**Small molecules in human urine by reversed-phase LC-QTOF-MS (positive mode), untreated and FASP-processed**

A midstream clean-catch urine sample from a healthy adult was centrifuged to remove cells and frozen. It was then analysed untreated and after filter-aided sample preparation (FASP), in which a 10 kDa membrane separates a small-molecule filtrate from a protein-rich residue. All three preparations are combined here to describe the urinary metabolites detected by reversed-phase LC-MS in positive ion mode.

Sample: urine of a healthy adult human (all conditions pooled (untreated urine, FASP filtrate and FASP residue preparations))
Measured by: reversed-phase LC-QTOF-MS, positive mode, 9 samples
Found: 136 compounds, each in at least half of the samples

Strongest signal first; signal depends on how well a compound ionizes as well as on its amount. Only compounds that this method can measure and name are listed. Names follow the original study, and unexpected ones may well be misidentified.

Hippuric acid
CAR 5:0
Glucosamine
1-Methyladenosine
Indoleacrylic acid
7-Methylxanthine
Uric acid
Scyllitol
Acetylcarnitine
Tryptophan
Phenylglyoxylic acid
1-Methylguanine
9-Methyluric acid
Gluconic acid
Galactose
Creatinine
6-Methylaminopurine
7-Methylguanine
Tetrahydrocortisone
Carbamoylaspartic acid
Trimethylamine
Aspartylphenylalanine
ADMA
Adenosine
cAMP
Arginine
Cortexolone
Uridine
Indole
Phenylalanine
AMP
Androstenedione
o-Tyrosine
3-Hexenedioic acid
Dodecanedioic acid
4-Aminohippuric acid
2-Furoylglycine
Pyroglutamic acid
Epietiocholanolone
Salicyluric acid
Ribothymidine
17-Hydroxyprogesterone
Pantothenic acid
Isomaltose
5-Hydroxytryptophan
Xanthosine
Nicotinuric acid
5'-Methylthioadenosine
Sedoheptulose
Deoxycorticosterone
5-Aminopentanoic acid
Leucine
Homoveratric acid
Carnitine
Dimethyl sulfone
Xanthurenic acid
Aldosterone
Hyodeoxycholic acid
Levofloxacin
Imidazoleacetic acid
Adenine
Proline
Biotin
Homocitrulline
3-Aminosalicylic acid
cis,cis-Muconic acid
Epinephrine
Raffinose
Naproxen
Cytosine
Isocitric acid
Neopterin
1-Methylhydantoin
N-Acetyllysine
Tiglylglycine
Deoxycytidine
Dehydroepiandrosterone
Citrulline
Acetaminophen
Perillyl alcohol
Tyrosine
Pyridoxine
Benzoic acid
Aspartic acid
3,4-Dihydroxyphenylglycol
N-Acetylcysteine
4-Hydroxyproline
Quinolinic acid
Phenylacetaldehyde
FMN
5-Hydroxyindoleacetic acid
Thyronine
Hydrocinnamic acid
Cortisol
3-Hydroxy-4-methoxycinnamic acid
3-Hydroxyphenylacetic acid
Tryptophanol
Pseudoephedrine
3-Methylphenylacetic acid
Spermine
Acetaminophen glucuronide
17-Epiestriol
Glycocholic acid
Glutamic acid
Urea
2-Oxoglutaric acid
Glutamine
4-Ethylphenol
2-Pyrrolidinone
Glucosamine 6-phosphate
m-Coumaric acid
N-Acetyllactosamine
Aminoadipic acid
Guanosine
Sepiapterin
3-Nitrotyrosine
N-Acetylglucosamine
Glycine
Guaifenesin
dGMP
Kaempferol
Lansoprazole
D-Lysine
Hexadecanedioic acid
Salicin
Phenyllactic acid
Chlorogenic acid
Hydroxykynurenine
7-Methylguanosine
Phenylacetylglycine
Alanine
2-Hydroxyisobutyric acid
S-Carvone
3,4-Dihydroxymandelic acid
Pyrrole-2-carboxylic acid
5-Dodecenoic acid

Hippuric acid, a glycine conjugate of benzoic acid made from dietary and gut-microbial aromatic compounds, ranks first, as is typical of urine. Many of the top rows are methylated purines and modified nucleosides, such as 7-methylxanthine (a caffeine breakdown product), 9-methyluric acid, and 1-methyladenosine and 7-methylguanine (from RNA turnover), along with short-chain acylcarnitines. The replicates are repeat preparations and runs of urine from a single person, not separate individuals. Identifications from untargeted accurate-mass matching are tentative, and urine also carries diet- and medication-derived compounds such as levofloxacin and acetaminophen glucuronide.